**Nitrososphaera viennensis NVIE_0472, Putative phosphate transport regulator**

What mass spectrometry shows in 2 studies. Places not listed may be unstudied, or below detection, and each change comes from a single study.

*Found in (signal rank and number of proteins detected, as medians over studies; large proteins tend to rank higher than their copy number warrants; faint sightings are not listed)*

* cultured cells | rank 490 of 1100 (2 studies, 480 to 500)

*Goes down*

* 0.1 mM vs 2 mM inorganic carbon, with catalase — Nitrososphaera viennensis strain EN76 cultures — 2.6x (n=9)
* 0 mM vs 0.25 mM inorganic carbon, with pyruvate — Nitrososphaera viennensis strain EN76 cultures — 6.6x (n=5)
* 0.1 mM vs 0.25 mM inorganic carbon, with pyruvate — Nitrososphaera viennensis strain EN76 cultures — 1.6x (n=5)